Proteome of dissected adult Caenorhabditis elegans gonads (1 to 227 of 2724)

Gonads were dissected from adult wild-type hermaphrodites, lysed in a mild detergent with heat, digested and analysed by label-free mass spectrometry. The hermaphrodite gonad contains germ cells at all stages and growing oocytes, which take up yolk made in the intestine.

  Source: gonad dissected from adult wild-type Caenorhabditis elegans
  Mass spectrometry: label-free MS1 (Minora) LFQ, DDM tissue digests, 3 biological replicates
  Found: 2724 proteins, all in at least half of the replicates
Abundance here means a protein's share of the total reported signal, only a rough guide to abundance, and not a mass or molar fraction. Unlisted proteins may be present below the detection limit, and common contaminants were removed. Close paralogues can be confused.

gene	protein_id	protein_name	abundance (ppm)
eef-1A.1	P53013	Elongation factor 1-alpha	31000
hsp-1	P09446	Heat shock protein hsp-1	23000
rplp-0	Q93572	Large ribosomal subunit protein uL10	22000
vit-4	P18947	Vitellogenin-4	22000
eef-1B.2	Q9U2H9	Probable elongation factor 1-beta/1-delta 2	14000
atp-2	P46561	ATP synthase subunit beta, mitochondrial	12000
rps-4	Q9N3X2	Small ribosomal subunit protein eS4	12000
act-1	P0DM41	Actin-1	11000
atp-1	Q9XXK1	ATP synthase subunit alpha, mitochondrial	11000
hsp-90	Q18688	Heat shock protein 90	10000
vit-2	P05690	Vitellogenin-2	10000
eef-2	P29691	Elongation factor 2	10000
rpl-6	P47991	Large ribosomal subunit protein eL6	9600
rps-3A	P48154	Small ribosomal subunit protein eS1	9600
rpl-5	P49405	Large ribosomal subunit protein uL18	9400
rpl-7	O01802	Large ribosomal subunit protein uL30	9400
rpl-3	P50880	Large ribosomal subunit protein uL3	9400
rpl-4	O02056	Large ribosomal subunit protein uL4	8500
rps-0	P46769	Small ribosomal subunit protein uS2	8500
far-2	P34383	Fatty-acid and retinol-binding protein 2	8200
rps-18	O18240	40S ribosomal protein S18	8000
vit-6	P18948	Vitellogenin-6	7600
rpl-7A	Q966C6	Large ribosomal subunit protein eL8	7600
rpl-13	P91128	Large ribosomal subunit protein eL13	7500
ant-1.1	O45865	ADP/ATP translocase	7400
rpl-10a	Q9N4I4	Large ribosomal subunit protein uL1	7100
ahcy-1	P27604	Adenosylhomocysteinase	7100
eef-1G	P54412	Probable elongation factor 1-gamma	7000
rplp-1	P91913	Large ribosomal subunit protein P1	6800
rps-3	P48152	Small ribosomal subunit protein uS3	6500
hsp-60	P50140	Chaperonin homolog Hsp-60, mitochondrial	6400
rps-7	Q23312	Small ribosomal subunit protein eS7	6300
rps-10	O01869	S10_plectin domain-containing protein	6200
rps-19	O18650	Small ribosomal subunit protein eS19	6200
rpl-19	O02639	Large ribosomal subunit protein eL19	6100
rps-13	P51404	Small ribosomal subunit protein uS15	6000
dct-16	Q9XX57	DAF-16/FOXO Controlled, germline Tumor affecting	5800
rpl-26	Q19869	Large ribosomal subunit protein uL24	5700
rpl-8	Q9XVF7	Large ribosomal subunit protein uL2	5700
icd-1	Q18885	Transcription factor BTF3 homolog	5600
rps-17	O01692	Small ribosomal subunit protein eS17	5600
rpl-21	P34334	Large ribosomal subunit protein eL21	5600
rpl-18	O45946	Large ribosomal subunit protein eL18	5600
rps-8	P48156	Small ribosomal subunit protein eS8	5500
pud-1.2	G5EET8	PUD1_2 domain-containing protein	5500
vig-1	H2KYR1	HABP4_PAI-RBP1 domain-containing protein	5400
rack-1	Q21215	Small ribosomal subunit protein RACK1	5300
icd-2	Q86S66	Nascent polypeptide-associated complex subunit alpha	5300
rpl-24	O01868	Large ribosomal subunit protein eL24	5300
his-3	P09588	Histone H2A	5100
vdac-1	Q21752	Probable voltage-dependent anion-selective channel	5100
rps-22	O17218	Ribosomal Protein, Small subunit	5000
rps-2	P51403	Small ribosomal subunit protein uS5	4700
rpl-12	P61866	Large ribosomal subunit protein uL11	4700
rplp-2.1	O01504	Large ribosomal subunit protein P2	4600
rpl-27	P91914	Large ribosomal subunit protein eL27	4600
rpl-18A	O44480	Large ribosomal subunit protein eL20	4400
rps-24	Q1XFY9	40S ribosomal protein S24	4200
his-41	Q27484	Probable histone H2B 3	4200
car-1	Q9XW17	Protein LSM14 homolog car-1	4100
pud-2.1	G5EBF3	Protein Up-regulated in Daf-2(Gf)	4000
rpl-17	Q9BL19	Large ribosomal subunit protein uL22	4000
his-1	P62784	Histone H4	4000
rpl-36	P49181	Large ribosomal subunit protein eL36	3900
ubq-2	P49632	Ubiquitin-ribosomal protein eL40 fusion protein	3900
rps-6	Q9NEN6	Small ribosomal subunit protein eS6	3800
rps-9	Q20228	Small ribosomal subunit protein uS4	3800
rpl-10L	Q09533	Large ribosomal subunit protein uL16	3700
fib-1	Q22053	rRNA 2'-O-methyltransferase fibrillarin	3700
rla-2	Q9U1X9	60S acidic ribosomal protein P2	3600
rps-15	Q9XVP0	Small ribosomal subunit protein uS19	3500
tct-1	Q93573	Translationally-controlled tumor protein homolog	3400
cey-2	P91306	CSD domain-containing protein	3400
CELE_W08E12.7	Q9N5B3	Peptidase_M24 domain-containing protein	3400
rps-16	Q22054	Small ribosomal subunit protein uS9	3200
rps-21	P49197	Small ribosomal subunit protein eS21	3200
rpl-23A.2	Q20647	Large ribosomal subunit protein uL23B	3100
hsp-6	P11141	Heat shock protein hsp-6	3100
rpl-13A	Q27389	Large ribosomal subunit protein uL13	3100
rpl-32	Q22716	60S ribosomal protein L32	2900
cgh-1	Q95YF3	ATP-dependent RNA helicase cgh-1	2800
rps-12	P49196	Small ribosomal subunit protein eS12	2800
cey-3	P91398	CSD domain-containing protein	2800
rps-28	Q95Y04	Small ribosomal subunit protein eS28	2800
rps-20	Q8WQA8	40S ribosomal protein S20	2800
nol-58	O45012	Nop domain-containing protein	2800
pab-1	Q9U302	Polyadenylate-binding protein	2700
rpl-11.1	Q94300	Large ribosomal subunit protein uL5A	2700
nol-56	Q21276	Nucleolar protein 56	2700
rpl-9	Q95Y90	Large ribosomal subunit protein uL6	2700
fln-1	U4PBJ9	Calponin-homology (CH) domain-containing protein	2700
tbb-2	P52275	Tubulin beta-2 chain	2700
far-1	P34382	Fatty-acid and retinol-binding protein 1	2600
nap-1	Q19007	Nucleosome Assembly Protein	2500
rpl-14	Q9XVE9	60S ribosomal protein L14	2500
snu-13	Q21568	Small nuclear ribonucleoprotein associated homolog 13	2400
CELE_Y37E3.8	Q9BKU5	60S ribosomal protein L27a	2400
phb-1	Q9BKU4	Mitochondrial prohibitin complex protein 1	2200
rpl-15	P91374	Large ribosomal subunit protein eL15	2200
vit-5	P06125	Vitellogenin-5	2200
rpl-34	A3QMC5	60S ribosomal protein L34	2100
mdh-2	O02640	Malate dehydrogenase, mitochondrial	2100
rps-11	Q20206	40S ribosomal protein S11	2000
prdx-2	A0A0K3AUJ9	Peroxiredoxin prdx-2	2000
gdh-1	Q23621	Glutamate dehydrogenase	2000
rpl-22	P52819	Large ribosomal subunit protein eL22	2000
tsn-1	Q19328	Staphylococcal nuclease domain-containing protein	1900
lmn-1	Q21443	Lamin-1	1900
vgln-1	Q17832	ViGiLN homolog	1900
hel-1	Q18212	Spliceosome RNA helicase DDX39B homolog	1800
rpl-23	P48158	Large ribosomal subunit protein uL14	1800
par-5	P41932	14-3-3-like protein 1	1800
iff-1	P34563	Eukaryotic translation initiation factor 5A-1	1800
rpl-28	Q21930	Large ribosomal subunit protein eL28	1800
ucr-1	P98080	Cytochrome b-c1 complex subunit 1, mitochondrial	1800
enol-1	Q27527	Enolase	1800
gtbp-1	Q21351	Ras GTPase-activating protein-binding protein gtbp-1	1700
glh-1	P34689	ATP-dependent RNA helicase glh-1	1700
ddx-17	Q9XUW5	RNA helicase	1700
rbm-3.2	O45713	RRM domain-containing protein	1700
tkt-1	O17759	Transket_pyr domain-containing protein	1700
F46H5.3	Q10454	Probable arginine kinase F46H5.3	1700
nucl-1	O45181	Nucleolin homolog 1	1700
aldo-2	P46563	Fructose-bisphosphate aldolase 2	1700
tba-2	P34690	Tubulin alpha-2 chain	1700
atp-5	Q17763	ATP synthase subunit d, mitochondrial	1600
pdi-2	Q17770	Protein disulfide-isomerase 2	1600
his-40	K7ZUH9	Histone H3	1600
dkc-1	O17919	Putative H/ACA ribonucleoprotein complex subunit 4	1500
ndk-1	Q93576	Nucleoside diphosphate kinase	1500
nlp-77	Q17698	DUF148 domain-containing protein	1500
egl-45	P34339	Eukaryotic translation initiation factor 3 subunit A	1500
rps-27	Q9TXP0	Small ribosomal subunit protein eS27	1500
gpd-1	P04970	Glyceraldehyde-3-phosphate dehydrogenase 1	1500
cyn-7	P52015	Peptidyl-prolyl cis-trans isomerase 7	1500
rpl-30	Q9XWS4	60S ribosomal protein L30	1500
hsp-110	Q05036	Heat shock protein 110	1500
cct-2	P47207	T-complex protein 1 subunit beta	1400
vit-1	P55155	Vitellogenin-1	1400
inf-1	P27639	Eukaryotic initiation factor 4A	1400
pgl-1	Q9TZQ3	Guanyl-specific ribonuclease pgl-1	1400
pdi-1	Q17967	Protein disulfide-isomerase 1	1400
pas-5	Q95008	Proteasome subunit alpha type-5	1300
cct-5	P47209	T-complex protein 1 subunit epsilon	1300
msp-152	Q23519	Major sperm protein 152	1300
cct-8	Q9N358	T-complex protein 1 subunit theta	1300
atp-3	Q7JNG1	ATP synthase subunit O, mitochondrial	1300
rpl-35	P34662	Large ribosomal subunit protein uL29	1300
cyn-1	P52009	Peptidyl-prolyl cis-trans isomerase 1	1300
gcn-1	B3CJ34	TOG domain-containing protein	1200
rps-5	P49041	Small ribosomal subunit protein uS7	1200
CELE_W01D2.1	O62388	Ribosomal protein L37	1200
larp-1	D5MCN2	La-related protein 1	1200
rpl-35A	P49180	Large ribosomal subunit protein eL33	1200
cdc-48.2	P54812	Transitional endoplasmic reticulum ATPase homolog 2	1200
sip-1	Q20363	Stress-induced protein 1	1200
rps-30	Q18231	40S ribosomal protein S30	1200
kars-1	Q22099	Lysine--tRNA ligase	1200
C28H8.3	Q09475	Uncharacterized helicase C28H8.3	1200
rps-23	Q19877	Small ribosomal subunit protein uS12	1100
asb-1	Q20053	ATP synthase F(0) complex subunit B1, mitochondrial	1100
pdi-3	G5ED07	Protein disulfide-isomerase	1100
crt-1	P27798	Calreticulin	1100
cct-4	P47208	T-complex protein 1 subunit delta	1100
qars-1	O62431	Probable glutamine--tRNA ligase	1100
F01G4.6	P40614	Phosphate carrier protein, mitochondrial	1100
pas-4	Q95005	Proteasome subunit alpha type-7	1000
plp-1	Q94230	Transcriptional activator plp-1	1000
lbp-6	O01812	Fatty acid-binding protein homolog 6	1000
cts-1	P34575	Probable citrate synthase, mitochondrial	1000
ears-1	Q23315	glutamate--tRNA ligase	1000
lec-1	P36573	32 kDa beta-galactoside-binding lectin	1000
aco-1	Q23500	Cytoplasmic aconitate hydratase	1000
dlat-1	Q19749	Dihydrolipoyllysine-residue acetyltransferase component of pyruvate dehydrogenase complex, mitochondrial	980
nst-1	Q21086	Guanine nucleotide-binding protein-like 3 homolog	960
hsp-4	P20163	Endoplasmic reticulum chaperone BiP homolog	950
rps-29	P90983	40S ribosomal protein S29	940
cct-1	P41988	T-complex protein 1 subunit alpha	930
rpt-5	O76371	26S protease regulatory subunit 6A	930
hrpr-1	Q9NLD1	Heterogeneous nuclear RibonucleoProtein (HnRNP) R homolog	920
rps-14	P48150	Small ribosomal subunit protein uS11	920
aco-2	P34455	Probable aconitate hydratase, mitochondrial	910
lars-1	Q09996	Leucine--tRNA ligase	910
dld-1	O17953	Dihydrolipoyl dehydrogenase, mitochondrial	910
vit-3	Q9N4J2	Vitellogenin-3	890
idh-1	H9G2T4	Isocitrate dehydrogenase	880
nog-1	O44411	Nucleolar GTP-binding protein 1	880
cct-6	P46550	T-complex protein 1 subunit zeta	880
sams-1	O17680	Probable S-adenosylmethionine synthase 1	880
lbp-2	Q20224	Fatty acid-binding protein homolog 2	870
glp-4	Q9U1Q4	Valine--tRNA ligase	850
ssb-1	O01806	Sjogren Syndrome antigen B homolog	850
clu-1	P34466	Clustered mitochondria protein homolog	840
gpd-2	P17329	Glyceraldehyde-3-phosphate dehydrogenase 2	840
mars-1	Q20970	Methionine--tRNA ligase, cytoplasmic	840
rpl-36A	P48166	Large ribosomal subunit protein eL42	830
nuo-5	Q9N4Y8	NADH-ubiquinone oxidoreductase 75 kDa subunit, mitochondrial	830
atp-4	O16517	ATP synthase-coupling factor 6, mitochondrial	830
eif-3.C	O02328	Eukaryotic translation initiation factor 3 subunit C	830
eif-3.B	Q9XWI6	Eukaryotic translation initiation factor 3 subunit B	820
cif-1	Q94261	COP9/Signalosome and eIF3 complex-shared subunit 1	820
gld-1	Q17339	Female germline-specific tumor suppressor gld-1	820
pfn-1	Q9XW16	Profilin-1	810
ret-1	G5EDI2	Reticulon-like protein	810
pmt-2	Q22993	Phosphoethanolamine N-methyltransferase 2	810
npp-9	Q86G90	Nuclear Pore complex Protein	810
dao-5	Q9XVS4	Nucleolar protein dao-5	810
npa-1	G5EF32	Nematode Polyprotein Allergen related	800
rsp-3	Q9NEW6	Probable splicing factor, arginine/serine-rich 3	800
eif-3.L	Q95QW0	Eukaryotic translation initiation factor 3 subunit L	800
CELE_Y22D7AL.10	Q965Q1	10 kDa heat shock protein, mitochondrial	790
ech-1.2	Q9GYT0	Enoyl-CoA Hydratase	780
CELE_Y18D10A.11	Q9XW20	Dynein regulatory complex subunit 4	780
mdh-1	Q9UAV5	Malate dehydrogenase, cytoplasmic	780
iars-1	Q21926	Isoleucine--tRNA ligase, cytoplasmic	770
pes-9	O18000	M20_dimer domain-containing protein	770
cct-7	Q9TZS5	T-complex protein 1 subunit eta	760
rps-26	O45499	Small ribosomal subunit protein eS26	760
let-716	Q18038	S1 motif domain-containing protein	760
eat-6	P90735	Sodium/potassium-transporting ATPase subunit alpha	750
rpn-2	Q18115	26S proteasome non-ATPase regulatory subunit 1	740
CELE_K04C2.2	Q21210	DNA polymerase V	740
rpn-1	Q9GZH5	26S proteasome non-ATPase regulatory subunit 2	740
cyn-3	P52011	Peptidyl-prolyl cis-trans isomerase 3	740
pck-2	O02286	phosphoenolpyruvate carboxykinase (GTP)	730
pas-6	O44156	Proteasome subunit alpha type-1	720
gst-1	P10299	Glutathione S-transferase P	720

Translation machinery dominates the list: elongation factors, many ribosomal proteins and nascent-chain factors (icd-1, icd-2). Vitellogenins rank high because oocytes accumulate yolk. Germline RNA regulators such as rde-12 and vig-1 are also detected.